# Cricetulus griseus Histone H1.0 (LOC100752547)

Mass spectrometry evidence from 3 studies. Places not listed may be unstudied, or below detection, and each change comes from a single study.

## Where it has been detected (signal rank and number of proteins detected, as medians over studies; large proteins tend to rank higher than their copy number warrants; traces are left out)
- CHO-K1GS cells — rank 360 of 4700 (1 study)
- CHO-K1 cells — rank 700 of 4400 (3 studies, 120 to 1300)

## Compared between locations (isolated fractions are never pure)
- small extracellular vesicles vs microvesicles, late death phase [Cricetulus griseus CHO-K1 cells]: quantified only in MV late death (n=2)